## der, GTPase Der in Bacteroides thetaiotaomicron

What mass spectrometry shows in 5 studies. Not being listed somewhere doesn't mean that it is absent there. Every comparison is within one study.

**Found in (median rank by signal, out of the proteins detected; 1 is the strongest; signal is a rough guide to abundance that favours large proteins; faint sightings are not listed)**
- cultured cells (Bacteroides thetaiotaomicron with Agathobacter rectalis); rank 480 of 2000 (1 study)
- cultured cells; rank 540 of 1900 (4 studies, 320 to 850)

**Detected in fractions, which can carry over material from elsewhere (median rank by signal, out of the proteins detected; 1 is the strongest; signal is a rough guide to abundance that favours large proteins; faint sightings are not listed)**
- cultured cells, membranes; rank 740 of 3200 (1 study)

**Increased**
- whole cells of Bacteroides thetaiotaomicron VPI-5482 | BT1221 (G6PDH) deletion vs wild type | 1.8× (n=6)
- whole cells of Bacteroides thetaiotaomicron VPI-5482 | rokA (glucokinase) deletion vs wild type | 1.8× (n=5)

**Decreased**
- Bacteroides thetaiotaomicron VPI-5482 cultures in minimal medium | egg-white protein vs glucose as sole carbon source | 1.7× (n=3)
- Bacteroides thetaiotaomicron VPI-5482 cultures in minimal medium | mucin vs glucose as sole carbon source | 1.7× (n=3)
- Bacteroides thetaiotaomicron VPI-5482 cultures in minimal medium | soy protein vs glucose as sole carbon source | 1.6× (n=3)